# recA Protein RecA, Myxococcus xanthus

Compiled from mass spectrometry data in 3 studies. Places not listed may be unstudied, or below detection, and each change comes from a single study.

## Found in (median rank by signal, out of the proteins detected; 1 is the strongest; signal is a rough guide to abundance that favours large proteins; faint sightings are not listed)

* cultured cells  no. 830 of 4300 (3 studies, 600 to 1000)

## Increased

* exponentially growing suspension cultures of Myxococcus xanthus DK1622 in CTT medium | mitomycin C (5 h) vs untreated | 6× (n=4)
* exponentially growing suspension cultures of Myxococcus xanthus DK1622 in CTT medium | ddiA deletion vs wild type | 1.8× (n=4)
* exponentially growing suspension cultures of Myxococcus xanthus DK1622 in CTT medium | ddiA deletion vs wild type, both treated with mitomycin C for 5 h | 2.2× (n=4)